Title: Oryza sativa 33 kDa secretory protein, putative, expressed (LOC_Os03g16960)

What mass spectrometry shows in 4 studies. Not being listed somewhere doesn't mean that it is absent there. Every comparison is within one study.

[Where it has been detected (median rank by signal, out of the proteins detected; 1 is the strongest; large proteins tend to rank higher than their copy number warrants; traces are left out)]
leaf (Oryza sativa with Magnaporthe oryzae) [rank 600 of 2300 (1 study)]
shoot (Oryza sativa with Rhizoctonia solani) [rank 1500 of 4300 (1 study)]
shoot [rank 1700 of 4300 (1 study)]
leaf [rank 2000 of 4500 (2 studies, 1700 to 2300)]
seedling [rank 2100 of 4200 (1 study)]

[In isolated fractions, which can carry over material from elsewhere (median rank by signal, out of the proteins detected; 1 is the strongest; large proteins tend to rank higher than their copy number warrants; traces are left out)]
shoot, extracellular vesicles (Oryza sativa with Rhizoctonia solani) [rank 18 of 3300 (1 study)]
shoot, extracellular vesicles [rank 790 of 3900 (1 study)]